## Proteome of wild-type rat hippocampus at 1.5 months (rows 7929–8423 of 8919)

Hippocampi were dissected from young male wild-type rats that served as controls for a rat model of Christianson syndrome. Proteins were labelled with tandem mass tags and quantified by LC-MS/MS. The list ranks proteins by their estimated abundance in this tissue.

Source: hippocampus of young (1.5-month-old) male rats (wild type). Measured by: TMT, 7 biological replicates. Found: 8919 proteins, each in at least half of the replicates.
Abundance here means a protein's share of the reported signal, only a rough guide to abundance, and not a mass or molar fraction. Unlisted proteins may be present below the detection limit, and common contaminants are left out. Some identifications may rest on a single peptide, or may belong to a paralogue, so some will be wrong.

rank,symbol,description,share (ppm)
7929,Tdp1,Tyrosyl-DNA phosphodiesterase 1,1.7
7930,Vasn,Vasorin,1.7
7931,Ret,Proto-oncogene tyrosine-protein kinase receptor Ret,1.7
7932,B3galnt1,"UDP-GalNAc:beta-1,3-N-acetylgalactosaminyltransferase 1",1.7
7933,Eapp,E2F-associated phosphoprotein,1.7
7934,Dusp23,Dual specificity protein phosphatase 23,1.7
7935,Zfp185,Zinc finger protein 185,1.7
7936,Bms1,BMS1 ribosome biogenesis factor,1.6
7937,Ccdc92b,,1.6
7938,Knl1,Kinetochore scaffold 1,1.6
7939,Clic5,Chloride intracellular channel protein 5,1.6
7940,Pank1,pantothenate kinase,1.6
7941,Lmln,Leishmanolysin-like peptidase,1.6
7942,C1h11orf98,Similar to human chromosome 11 open reading frame 98,1.6
7943,Sh2b2,SH2B adapter protein 2,1.6
7944,Bysl,Bystin,1.6
7945,Xdh,Xanthine dehydrogenase/oxidase,1.6
7946,Gimap8,GTPase IMAP family member 8,1.6
7947,Ggt1,Glutathione hydrolase 1 proenzyme,1.6
7948,Igfbp2,Insulin-like growth factor-binding protein 2,1.6
7949,Cactin,Splicing factor Cactin,1.6
7950,Rfx3,Transcription factor RFX3,1.6
7951,Neurod2,Neurogenic differentiation factor 2,1.6
7952,Pigq,"Phosphatidylinositol glycan anchor biosynthesis, class Q",1.6
7953,Polr1b,DNA-directed RNA polymerase subunit beta,1.6
7954,Adgre5,Adhesion G protein-coupled receptor E5,1.6
7955,Dse,Dermatan sulfate epimerase,1.6
7956,Mid2,RING-type E3 ubiquitin transferase,1.6
7957,Zeb1,Zinc finger E-box-binding homeobox 1,1.6
7958,Tns2,Tensin 2,1.6
7959,Aspg,60 kDa lysophospholipase,1.6
7960,Ntrk1,High affinity nerve growth factor receptor,1.6
7961,Zmat3,Zinc finger matrin-type protein 3,1.6
7962,Taf10,,1.6
7963,Kdm5c,,1.6
7964,Eral1,"GTPase Era, mitochondrial",1.6
7965,Tapbpl,,1.6
7966,Slc12a7,Solute carrier family 12 member 7,1.6
7967,Smox,Smox protein,1.6
7968,Suco,SUN domain containing ossification factor,1.6
7969,Mgp,Matrix Gla protein,1.6
7970,Nkain2,Sodium/potassium-transporting ATPase subunit beta-1-interacting protein,1.6
7971,Satb2,DNA-binding protein SATB,1.6
7972,Sult5a1,Sulfotransferase,1.6
7973,Lgsn,Lengsin,1.6
7974,Med12,Mediator complex subunit 12,1.6
7975,Tgfbr3,Transforming growth factor beta receptor type 3,1.6
7976,Pik3cd,"phosphatidylinositol-4,5-bisphosphate 3-kinase",1.6
7977,Sirt6,,1.6
7978,Tmem141,Transmembrane protein 141,1.6
7979,Ubtd2,Ubiquitin domain containing 2,1.6
7980,Brat1,Integrator complex assembly factor BRAT1,1.6
7981,Tmem25,Transmembrane protein 25,1.6
7982,Dnajb9,DnaJ homolog subfamily B member 9,1.6
7983,Med7,Mediator of RNA polymerase II transcription subunit 7,1.6
7984,Ecm1,Extracellular matrix protein 1,1.6
7985,Slc13a4,Sodium sulfate cotransporter-2,1.6
7986,Rlc-a,Myosin regulatory light chain RLC-A,1.6
7987,Nt5c,"5', 3'-nucleotidase, cytosolic",1.6
7988,Smpdl3a,Cyclic GMP-AMP phosphodiesterase SMPDL3A,1.6
7989,Yif1a,Protein YIF1,1.6
7990,Sfxn4,Sideroflexin 4,1.6
7991,Gpx8,Glutathione peroxidase,1.5
7992,Grin2a,Glutamate receptor,1.5
7993,Ugdh,UDP-glucose 6-dehydrogenase,1.5
7994,Radil,Ras-associating and dilute domain-containing protein,1.5
7995,Gemin7,Gem-associated protein 7,1.5
7996,Casp6,Caspase-6,1.5
7997,H6pd,GDH/6PGL endoplasmic bifunctional protein,1.5
7998,Dph1,2-(3-amino-3-carboxypropyl)histidine synthase subunit 1,1.5
7999,Thbs3,Thrombospondin 3,1.5
8000,Ess2,DiGeorge syndrome critical region gene 14,1.5
8001,Dnmt3a,DNA (cytosine-5)-methyltransferase 3A,1.5
8002,Col15a1,Collagen alpha-1(XV) chain,1.5
8003,Tpo,Thyroid peroxidase,1.5
8004,Gnal,Guanine nucleotide-binding protein G(olf) subunit alpha,1.5
8005,S1pr3,Sphingosine-1-phosphate receptor 3,1.5
8006,Alg6,"Alpha-1,3-glucosyltransferase",1.5
8007,Snx8,Sorting nexin-8,1.5
8008,Mrgpre,Mas-related G-protein coupled receptor member E,1.5
8009,Rdh10,Retinol dehydrogenase 10,1.5
8010,Men1,Menin,1.5
8011,Mad2l1,Mitotic spindle assembly checkpoint protein MAD2A,1.5
8012,Nifk,Nucleolar protein interacting with the FHA domain of MKI67,1.5
8013,Cacna1d,Voltage-dependent L-type calcium channel subunit alpha-1D,1.5
8014,Cebpzos,CEBPZ opposite strand,1.5
8015,Nfyb,Nuclear transcription factor Y subunit beta,1.5
8016,Bmp5,Bone morphogenetic protein 5,1.5
8017,Arl14ep,ARL14 effector protein,1.5
8018,Mgst1,Microsomal glutathione S-transferase 1,1.5
8019,Cdh19,Cadherin19,1.5
8020,Alpk2,,1.5
8021,Marchf6,E3 ubiquitin-protein ligase MARCHF6,1.5
8022,Hhipl1,Soluble scavenger receptor cysteine-rich domain-containing protein SSC5D,1.5
8023,Esrra,Steroid hormone receptor ERR1,1.5
8024,Mtmr14,Myotubularin related protein 14,1.5
8025,Gon4l,GON-4-like protein,1.5
8026,Myo3b,non-specific serine/threonine protein kinase,1.5
8027,Acbd7,,1.5
8028,Cabin1,Calcineurin binding protein 1,1.5
8029,Trpc1,Short transient receptor potential channel 1,1.5
8030,Casq2,Calsequestrin,1.5
8031,Gmfg,Glia maturation factor gamma,1.5
8032,Rhbdd1,Rhomboid-related protein 4,1.5
8033,Ggt5,Glutathione hydrolase 5 proenzyme,1.5
8034,Rilpl2,RILP-like protein 2,1.5
8035,Mrs2,"Magnesium transporter MRS2 homolog, mitochondrial",1.5
8036,Abcb11,Bile salt export pump,1.5
8037,Frem2,FRAS1 related extracellular matrix 2,1.5
8038,Frmpd1,FERM and PDZ domain containing 1,1.5
8039,Pcdh15,Protocadherin related 15,1.5
8040,Rbm28,RNA binding motif protein 28,1.5
8041,Tmem168,Transmembrane protein 168,1.5
8042,Ssna1,SS nuclear autoantigen 1,1.5
8043,Prdm11,PR/SET domain 11,1.5
8044,Sp3,Sp3 transcription factor,1.5
8045,Fam222b,"Family with sequence similarity 222, member B",1.5
8046,Slco2b1,Solute carrier organic anion transporter family member,1.5
8047,Gtf2h3,General transcription factor IIH subunit 3,1.5
8048,Sgf29,SAGA-associated factor 29,1.5
8049,Camk2n2,Calcium/calmodulin-dependent protein kinase II inhibitor 2,1.5
8050,Myadml2,Myeloid-associated differentiation marker-like protein 2,1.5
8051,Kcnh8,Potassium voltage-gated channel subfamily H member 8,1.4
8052,Epn2,Epsin 2,1.4
8053,Abca8,ATP binding cassette subfamily A member 8,1.4
8054,Slx9,SLX9 ribosome biogenesis factor,1.4
8055,Col3a1,Collagen alpha-1(III) chain,1.4
8056,Selenon,Selenoprotein N,1.4
8057,Ncf2,Neutrophil cytosol factor 2,1.4
8058,Lrrc24,Leucine-rich repeat-containing protein 24,1.4
8059,Fabp4,Fatty acid binding protein 4,1.4
8060,Npr2,Atrial natriuretic peptide receptor 2,1.4
8061,Slc36a4,Solute carrier family 36 member 4,1.4
8062,Slc22a6,Solute carrier family 22 member 6,1.4
8063,C7,,1.4
8064,Fkbp11,peptidylprolyl isomerase,1.4
8065,SLC16A2,Monocarboxylate transporter 8,1.4
8066,Gxylt1,Glucoside xylosyltransferase 1,1.4
8067,Znhit3,,1.4
8068,Emilin1,Elastin microfibril interfacer 1,1.4
8069,Igfals,Insulin-like growth factor-binding protein complex acid labile subunit,1.4
8070,LOC103694506,,1.4
8071,F11r,Junctional adhesion molecule A,1.4
8072,Dusp6,Dual specificity protein phosphatase 6,1.4
8073,Gng8,Guanine nucleotide-binding protein G(I)/G(S)/G(O) subunit gamma-8,1.4
8074,Eeig2,EEIG family member 2,1.4
8075,Rdh12,NADP-retinol dehydrogenase,1.4
8076,Med4,Mediator of RNA polymerase II transcription subunit 4,1.4
8077,Marchf3,E3 ubiquitin-protein ligase MARCHF3,1.4
8078,Ccdc88b,Coiled-coil domain-containing protein 88B,1.4
8079,Dusp22,Dual specificity phosphatase 22,1.4
8080,Ripk1,Receptor-interacting serine/threonine-protein kinase 1,1.4
8081,Fkbp14,,1.4
8082,Cdk5r1,Cyclin-dependent kinase 5 activator 1,1.4
8083,Stab2,Stabilin 2,1.4
8084,Pde3a,"cGMP-inhibited 3',5'-cyclic phosphodiesterase 3A",1.4
8085,Gtf3c6,General transcription factor 3C subunit 6,1.4
8086,Neb,Nebulin,1.4
8087,Aurkaip1,,1.4
8088,Cfap65,Cilia and flagella associated protein 65,1.4
8089,Klhdc10,Kelch domain-containing protein 10,1.4
8090,Gas2,Growth arrest-specific protein 2,1.4
8091,Tmem70,Transmembrane protein 70,1.4
8092,Laptm4b,Lysosomal-associated transmembrane protein 4B,1.4
8093,Setx,Probable helicase senataxin,1.4
8094,Pex13,Peroxisomal membrane protein PEX13,1.4
8095,Pigl,N-acetylglucosaminyl-phosphatidylinositol de-N-acetylase,1.4
8096,Xpc,"XPC complex subunit, DNA damage recognition and repair factor",1.4
8097,Insyn2a,Inhibitory synaptic factor 2A,1.4
8098,Mrpl18,,1.4
8099,Ifi30,Gamma-interferon-inducible lysosomal thiol reductase,1.4
8100,Stx2,Syntaxin 2,1.4
8101,Ncoa3,Nuclear receptor coactivator 3,1.4
8102,Pf4,Platelet factor 4,1.4
8103,Klhl5,Kelch-like family member 5,1.4
8104,LOC681325,Predicted gene 6377,1.4
8105,Tctn2,Cc1-3,1.4
8106,Lonrf2,LON peptidase N-terminal domain and ring finger 2,1.4
8107,Ccndbp1,Cyclin-D1-binding protein 1,1.4
8108,Alas1,"5-aminolevulinate synthase, non-specific, mitochondrial",1.4
8109,Slc41a1,Solute carrier family 41 member,1.4
8110,Wscd1,Sialate:O-sulfotransferase 1,1.4
8111,Nfib,Nuclear factor 1,1.4
8112,Tmem145,Transmembrane protein 145,1.4
8113,Odf2,Outer dense fiber protein 2,1.3
8114,Nsmce4a,Non-structural maintenance of chromosomes element 4,1.3
8115,Alg1,Chitobiosyldiphosphodolichol beta-mannosyltransferase,1.3
8116,Tasor,Transcription activation suppressor,1.3
8117,Slc2a12,"Solute carrier family 2, facilitated glucose transporter member 12",1.3
8118,Gmip,Gem-interacting protein,1.3
8119,Ercc6l,DNA excision repair protein ERCC-6-like,1.3
8120,Ric3,RIC3 acetylcholine receptor chaperone,1.3
8121,Phldb3,"Pleckstrin homology-like domain, family B, member 3",1.3
8122,Cd93,Complement component C1q receptor,1.3
8123,Haus1,HAUS augmin-like complex subunit 1,1.3
8124,Mettl15,12S rRNA N(4)-cytidine methyltransferase METTL15,1.3
8125,Casd1,N-acetylneuraminate (7)9-O-acetyltransferase,1.3
8126,Eif4ebp1,Eukaryotic translation initiation factor 4E-binding protein 1,1.3
8127,Dlc1,Deleted in liver cancer 1 protein homolog,1.3
8128,B3galt2,,1.3
8129,Smc2,Structural maintenance of chromosomes protein,1.3
8130,Cmc1,C-x(9)-C motif containing 1,1.3
8131,Pla2g4a,Cytosolic phospholipase A2,1.3
8132,Zfp276,Zinc finger protein 276,1.3
8133,Lrch4,Leucine rich repeats and calponin homology domain containing 4,1.3
8134,Arhgef16,LOC687105 protein,1.3
8135,Unc80,"Unc-80 homolog, NALCN channel complex subunit",1.3
8136,Tnfrsf11a,TNF receptor superfamily member 11A,1.3
8137,Hsd3b7,3 beta-hydroxysteroid dehydrogenase type 7,1.3
8138,LOC103691230,,1.3
8139,Rsph9,,1.3
8140,Rab11a,Ras-related protein Rab-11A,1.3
8141,Pcdhga10,,1.3
8142,Zdhhc2,Palmitoyltransferase ZDHHC2,1.3
8143,Lratd2,LRAT domain containing 2,1.3
8144,Rnf187,E3 ubiquitin-protein ligase RNF187,1.3
8145,Dock8,Dedicator of cytokinesis 8,1.3
8146,Mtpap,Mitochondrial poly(A) polymerase,1.3
8147,Zfp593,Zinc finger protein 593,1.3
8148,Naglu,Alpha-N-acetylglucosaminidase,1.3
8149,Tfdp1,Transcription factor,1.3
8150,Hexim2,,1.3
8151,Zbtb47,Zinc finger and BTB domain containing 47,1.3
8152,Dnajc18,DnaJ heat shock protein family (Hsp40) member C18,1.3
8153,Alg3,"Dol-P-Man:Man(5)GlcNAc(2)-PP-Dol alpha-1,3-mannosyltransferase",1.3
8154,Stard4,StAR-related lipid transfer protein 4,1.3
8155,LOC681367,,1.3
8156,Prdm6,Putative histone-lysine N-methyltransferase PRDM6,1.3
8157,Schip1,Schwannomin interacting protein 1,1.3
8158,Wdr4,WD repeat domain 4,1.3
8159,Srebf2,Sterol regulatory element-binding protein 2,1.3
8160,Nicn1,Nicolin 1,1.3
8161,Lacc1,Laccase domain containing 1,1.3
8162,Fam124a,Family with sequence similarity 124 member A,1.3
8163,Stxbp2,Syntaxin-binding protein 2,1.3
8164,Itga8,Integrin alpha-8,1.3
8165,Pus1,Pseudouridylate synthase 1 homolog,1.3
8166,Gmeb1,Glucocorticoid modulatory element-binding protein 1,1.3
8167,Mgat3,"Beta-1,4-mannosyl-glycoprotein 4-beta-N-acetylglucosaminyltransferase",1.3
8168,Vwc2,von Willebrand factor C domain containing 2,1.3
8169,Slc2a9,Solute carrier family 2 member 9,1.3
8170,Tle3,Transducin-like enhancer protein 3,1.3
8171,Cmss1,Cms1 ribosomal small subunit homolog,1.3
8172,Cd80,Cd80 molecule,1.3
8173,Ciao2a,,1.3
8174,Helb,DNA helicase B,1.3
8175,Rab32,,1.3
8176,Pde1c,,1.3
8177,Adra1a,Alpha-1A adrenergic receptor,1.3
8178,Uck2,Uridine-cytidine kinase 2,1.3
8179,Usp21,Ubiquitin carboxyl-terminal hydrolase 21,1.3
8180,Elapor1,Endosome-lysosome associated apoptosis and autophagy regulator 1,1.3
8181,Pramel7,Preferentially expressed antigen in melanoma-like 7,1.3
8182,Foxo3,Forkhead box O3,1.2
8183,Ifnar2,Interferon alpha/beta receptor 2,1.2
8184,Utp25,U3 small nucleolar RNA-associated protein 25 homolog,1.2
8185,Gnl2,Nucleolar GTP-binding protein 2,1.2
8186,Pde9a,"High affinity cGMP-specific 3',5'-cyclic phosphodiesterase 9A",1.2
8187,Orc4,Origin recognition complex subunit 4,1.2
8188,Evc2,EvC ciliary complex subunit 2,1.2
8189,Ca3,Carbonic anhydrase 3,1.2
8190,Spire2,Spire-type actin nucleation factor 2,1.2
8191,Pomgnt1,"Protein O-linked-mannose beta-1,2-N-acetylglucosaminyltransferase 1",1.2
8192,Dnhd1,Dynein heavy chain domain 1,1.2
8193,Wnk4,Serine/threonine-protein kinase WNK4,1.2
8194,Uqcc4,Ubiquinol-cytochrome c reductase complex assembly factor 4,1.2
8195,Pxdn,Peroxidasin,1.2
8196,Rgl1,,1.2
8197,Sash3,Sash3 protein,1.2
8198,Prom1,Prominin 1,1.2
8199,Cyp4v2,Cytochrome P450 4V2,1.2
8200,C9,Complement component C9,1.2
8201,Slc30a6,Zinc transporter 6,1.2
8202,Tmem164,Transmembrane protein 164,1.2
8203,Rhobtb2,Rho-related BTB domain-containing protein 2,1.2
8204,Tmem169,,1.2
8205,Rcor1,REST corepressor 1,1.2
8206,Podxl2,Podocalyxin-like 2,1.2
8207,Calhm2,Calcium homeostasis modulator protein 2,1.2
8208,Fgr,Tyrosine-protein kinase Fgr,1.2
8209,Cep295nl,,1.2
8210,Nppc,C-type natriuretic peptide,1.2
8211,Vangl1,,1.2
8212,Qser1,Glutamine and serine rich 1,1.2
8213,Bend6,BEN domain containing 6,1.2
8214,Mgat2,"Alpha-1,6-mannosyl-glycoprotein 2-beta-N-acetylglucosaminyltransferase",1.2
8215,Gabpb1,GA binding protein transcription factor subunit beta 1,1.2
8216,Tarbp2,RISC-loading complex subunit TARBP2,1.2
8217,Ccdc181,Coiled-coil domain-containing protein 181,1.2
8218,Dnttip2,"Deoxynucleotidyltransferase, terminal, interacting protein 2",1.2
8219,Nectin3,Nectin cell adhesion molecule 3,1.2
8220,Itga3,,1.2
8221,Amz1,Archaemetzincin-1,1.2
8222,Slc5a6,Sodium-dependent multivitamin transporter,1.2
8223,Nkap,NFKB activating protein,1.2
8224,Rchy1,,1.2
8225,Disp3,Protein dispatched homolog 3,1.2
8226,Znf414,Zinc finger protein 414,1.2
8227,Mansc1,MANSC domain containing 1,1.2
8228,Rbm4b,RNA-binding protein 4B,1.2
8229,Xpo6,Exportin-6,1.2
8230,Epb41l2,Erythrocyte membrane protein band 4.1-like 2,1.2
8231,Pcgf2,,1.2
8232,Ep300,,1.2
8233,Ufsp1,,1.2
8234,Rif1,Replication timing regulatory factor 1,1.2
8235,Amn1,Protein AMN1 homolog,1.2
8236,Tmem38b,Trimeric intracellular cation channel type B,1.2
8237,Zfp346,Zinc finger protein 346,1.2
8238,B3galt6,Hexosyltransferase,1.2
8239,Spns2,"SPNS lysolipid transporter 2, sphingosine-1-phosphate",1.2
8240,Dusp7,Dual specificity protein phosphatase 7,1.2
8241,Adipor2,Adiponectin receptor 2,1.2
8242,Tmem119,,1.2
8243,Fjx1,Four-jointed box kinase 1,1.2
8244,Traf2,TNF receptor-associated factor,1.2
8245,Pdlim2,PDZ and LIM domain protein 2,1.2
8246,Eid2,,1.2
8247,Mcl1,Induced myeloid leukemia cell differentiation protein Mcl-1 homolog,1.2
8248,Trip6,Thyroid hormone receptor interactor 6,1.2
8249,Zfp384,Zinc finger protein 384,1.2
8250,Nsmaf,Neutral sphingomyelinase activation associated factor,1.2
8251,Fbrsl1,Fibrosin-like 1,1.2
8252,Garem2,GRB2 associated regulator of MAPK1 subtype 2,1.2
8253,Tfap4,Transcription factor AP-4,1.1
8254,Rel,"REL proto-oncogene, NF-kB subunit",1.1
8255,Kif21a,Kinesin family member 21A,1.1
8256,Pcsk5,Proprotein convertase subtilisin/kexin type 5,1.1
8257,Lyrm2,LYR motif-containing protein 2,1.1
8258,Grpel2,,1.1
8259,Lcp2,Lymphocyte cytosolic protein 2,1.1
8260,Srfbp1,Serum response factor-binding protein 1,1.1
8261,Cst6,,1.1
8262,Arf1,ADP-ribosylation factor 1,1.1
8263,Smarcd3,"SWI/SNF related, matrix associated, actin dependent regulator of chromatin, subfamily d, member 3",1.1
8264,Slc7a6os,Probable RNA polymerase II nuclear localization protein SLC7A6OS,1.1
8265,Gch1,GTP cyclohydrolase 1,1.1
8266,Lgals9,,1.1
8267,Cyp2u1,Cytochrome P450 2U1,1.1
8268,Bcl2,Apoptosis regulator Bcl-2,1.1
8269,Atp13a5,Cation-transporting ATPase,1.1
8270,Mettl5,,1.1
8271,Dync2i1,Cytoplasmic dynein 2 intermediate chain 1,1.1
8272,Cradd,,1.1
8273,Cerk,Ceramide kinase,1.1
8274,Mcm6,DNA replication licensing factor MCM6,1.1
8275,Olfml1,Olfactomedin-like protein 1,1.1
8276,Nol8,Nucleolar protein 8,1.1
8277,Ermard,Endoplasmic reticulum membrane-associated RNA degradation protein,1.1
8278,Hsd17b7,3beta-hydroxysteroid 3-dehydrogenase,1.1
8279,Smim8,Small integral membrane protein 8,1.1
8280,Ficd,Protein adenylyltransferase FICD,1.1
8281,Grwd1,Glutamate-rich WD repeat-containing protein 1,1.1
8282,Ube3d,E3 ubiquitin-protein ligase E3D,1.1
8283,Ncf4,Neutrophil cytosol factor 4,1.1
8284,Lrrc75a,,1.1
8285,Gtpbp8,GTP-binding protein 8,1.1
8286,Mapkapk5,non-specific serine/threonine protein kinase,1.1
8287,Taf4,TATA-box binding protein associated factor 4,1.1
8288,Cbln2,Cerebellin-2,1.1
8289,Gas6,Growth arrest-specific protein 6,1.1
8290,Urb1,URB1 ribosome biogenesis homolog,1.1
8291,Icam1,Intercellular adhesion molecule 1,1.1
8292,Rsl24d1,Probable ribosome biogenesis protein RLP24,1.1
8293,Ak6,,1.1
8294,Znhit2,"Zinc finger, HIT domain containing 2 (Predicted)",1.1
8295,Wnt4,Protein Wnt-4,1.1
8296,Heatr3,HEAT repeat-containing protein 3,1.1
8297,Wdfy2,WD repeat and FYVE domain containing 2,1.1
8298,Pigg,"Phosphatidylinositol glycan anchor biosynthesis, class G",1.1
8299,Chsy1,Hexosyltransferase,1.1
8300,Tnfrsf8,TNF receptor superfamily member 8,1.1
8301,Atrip,ATR interacting protein,1.1
8302,Zdhhc14,Palmitoyltransferase,1.1
8303,Tac1,Protachykinin-1,1.1
8304,Slc22a4,Solute carrier family 22 member 4,1.1
8305,Pcdhb19,,1.1
8306,Spata13,Spermatogenesis associated 13,1.1
8307,Rcbtb1,RCC1 and BTB domain containing protein 1,1.1
8308,Sema5b,,1.1
8309,Rfx1,Regulatory factor X1,1.1
8310,C1s,complement subcomponent C1s,1.1
8311,Mnat1,,1.1
8312,Ccdc89,Coiled-coil domain-containing protein 89,1.1
8313,Selplg,Selectin P ligand,1.1
8314,Shroom1,Shroom family member 1,1.1
8315,Arl13b,ADP-ribosylation factor like GTPase 13B,1.1
8316,Hdhd2,Haloacid dehalogenase-like hydrolase domain-containing protein 2,1.1
8317,Oas1a,2'-5' oligoadenylate synthase,1.1
8318,Zfp462,Zinc finger protein 462,1
8319,LOC102546572,Zinc finger protein 709-like,1
8320,Zc3h7a,Zinc finger CCCH type containing 7 A,1
8321,Fgd3,"FYVE, RhoGEF and PH domain-containing protein 3",1
8322,Nsun4,5-cytosine rRNA methyltransferase NSUN4,1
8323,Vsig10l,V-set and immunoglobulin domain containing 10 like,1
8324,Cgn,Cingulin,1
8325,Pwwp3a,PWWP domain-containing DNA repair factor 3A,1
8326,Mdn1,,1
8327,Crb2,Protein crumbs homolog 2,1
8328,Klhdc3,Kelch domain-containing protein 3,1
8329,Scand1,SCAN domain-containing protein 1,1
8330,Pcdhb4,,1
8331,Gimap5,GIMAP5,1
8332,Npr1,Atrial natriuretic peptide receptor 1,1
8333,Grap2,Adapter protein GRID,1
8334,Lrrc20,Leucine rich repeat containing 20,1
8335,Zfp787,Zinc finger protein 787,1
8336,Crls1,Cardiolipin synthase (CMP-forming),1
8337,Rnf13,E3 ubiquitin-protein ligase RNF13,1
8338,Fmod,Fibromodulin,1
8339,Plaur,Urokinase plasminogen activator surface receptor,1
8340,Slco1a5,Solute carrier organic anion transporter family member 1A5,1
8341,Serpina3j,"Serine (or cysteine) peptidase inhibitor, clade A (alpha-1 antiproteinase, antitrypsin), member 3J",1
8342,Zfp618,Zinc finger protein 618,1
8343,Epha8,Ephrin type-A receptor 8,1
8344,C1galt1,,1
8345,Mga,MAX gene-associated protein,1
8346,Lats2,non-specific serine/threonine protein kinase,1
8347,Pcdhga8,,1
8348,Trnau1ap,tRNA selenocysteine 1-associated protein 1,1
8349,Clec3b,,1
8350,C2cd5,C2 calcium-dependent domain containing 5,1
8351,Tpbgl,,1
8352,Sowahb,Sosondowah ankyrin repeat domain family member B,1
8353,Vps72,Vacuolar protein sorting-associated protein 72 homolog,1
8354,Cenpc,Centromere protein C,1
8355,Cwf19l2,CWF19-like protein 2,1
8356,Ift46,Intraflagellar transport protein 46 homolog,1
8357,Hmox1,Heme oxygenase 1,1
8358,Cxhxorf38,RGD1565685 protein,1
8359,Abcc3,ATP-binding cassette sub-family C member 3,1
8360,Sdccag8,,0.99
8361,Zfp106,Zinc finger protein 106,0.99
8362,Igbp1b,,0.99
8363,Smim26,Small integral membrane protein 26,0.99
8364,Tlr2,Toll-like receptor 2,0.99
8365,Nos3,Nitric oxide synthase,0.99
8366,Kansl2,KAT8 regulatory NSL complex subunit 2,0.99
8367,Wdr73,Integrator complex assembly factor WDR73,0.98
8368,Syt16,Synaptotagmin 16,0.98
8369,Phf8,Histone lysine demethylase PHF8,0.98
8370,Riox2,Bifunctional lysine-specific demethylase and histidyl-hydroxylase,0.98
8371,Azgp1,,0.98
8372,Gnpnat1,,0.98
8373,Zdhhc1,Palmitoyltransferase,0.97
8374,Gtf2h4,General transcription factor IIH subunit 4,0.97
8375,LOC499843,,0.97
8376,Dgcr6,DiGeorge syndrome critical region gene 6,0.97
8377,Malsu1,Mitochondrial assembly of ribosomal large subunit 1,0.97
8378,Ttc29,Tetratricopeptide repeat protein 29,0.97
8379,Wdr75,WD repeat-containing protein 75,0.97
8380,Fbxo4,F-box only protein 4,0.96
8381,Trdmt1,tRNA (cytosine(38)-C(5))-methyltransferase,0.96
8382,Rnaseh2b,Ribonuclease H2 subunit B,0.96
8383,Limk2,LIM domain kinase 2,0.96
8384,Klhl13,Kelch-like family member 13,0.96
8385,Kdm5a,[histone H3]-trimethyl-L-lysine(4) demethylase,0.96
8386,Znf423,Zinc finger protein 423,0.96
8387,Baz2b,,0.96
8388,Tmem260,Transmembrane protein 260,0.96
8389,Plpp7,Inactive phospholipid phosphatase 7,0.96
8390,Plekhh3,Pleckstrin homology domain-containing family H member 3,0.95
8391,Wrap73,,0.95
8392,Zfp36l2,mRNA decay activator protein ZFP36,0.95
8393,Sox5,Transcription factor SOX-5,0.95
8394,Tatdn2,TatD DNase domain containing 2,0.95
8395,Kif13a,Kinesin family member 13A,0.95
8396,Kat2a,Histone acetyltransferase,0.94
8397,Vav1,Proto-oncogene vav,0.94
8398,Leo1,RNA polymerase-associated protein LEO1,0.94
8399,Dusp9,Dual specificity protein phosphatase,0.94
8400,Slc30a4,Probable proton-coupled zinc antiporter SLC30A4,0.94
8401,Nfic,Nuclear factor 1,0.94
8402,Rpp38,Ribonuclease P/MRP 38 subunit (Human),0.94
8403,Ncoa4,Nuclear receptor coactivator 4,0.94
8404,Haghl,Hydroxyacylglutathione hydrolase-like,0.94
8405,Clasp2,CLIP-associating protein 2,0.94
8406,B4galt4,"Beta-1,4-galactosyltransferase 4",0.93
8407,Ints14,Integrator complex subunit 14,0.93
8408,Trim34,Tripartite motif-containing 34,0.93
8409,Dnai4,Dynein axonemal intermediate chain 4,0.93
8410,Cln6,"CLN6, transmembrane ER protein",0.93
8411,Pcdhb21,,0.93
8412,Inka2,Inka box actin regulator 2,0.93
8413,Supt7l,,0.93
8414,Afap1l1,Actin filament-associated protein 1-like 1,0.93
8415,B4galnt4,"Beta-1,4-N-acetylgalactosaminyltransferase",0.93
8416,Dazap2,DAZ-associated protein 2,0.92
8417,Alkbh6,Probable RNA/DNA demethylase ALKBH6,0.92
8418,Dnase1l1,Deoxyribonuclease-1-like 1,0.92
8419,Ext2,Exostosin glycosyltransferase 2,0.92
8420,Pcdhga2,,0.92
8421,Rb1,Retinoblastoma-associated protein,0.92
8422,Col5a3,Alpha 4 type V collagen,0.92
8423,Xirp2,Xin actin-binding repeat-containing protein 2,0.92